Macaca fascicularis ARHGDIB (Rho GDP dissociation inhibitor beta) [A0A2K5X5E9]

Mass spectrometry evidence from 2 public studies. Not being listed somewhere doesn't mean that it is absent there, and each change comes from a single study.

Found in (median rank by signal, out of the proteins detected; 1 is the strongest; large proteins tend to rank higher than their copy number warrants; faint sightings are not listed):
spinal cord  rank 2400 of 5200 (1 study)
cerebral cortex  rank 3200 of 5300 (1 study)

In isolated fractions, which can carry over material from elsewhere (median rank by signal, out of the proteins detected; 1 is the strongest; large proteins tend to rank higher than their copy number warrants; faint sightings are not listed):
cerebral cortex, synaptosomes  rank 1500 of 7900 (1 study)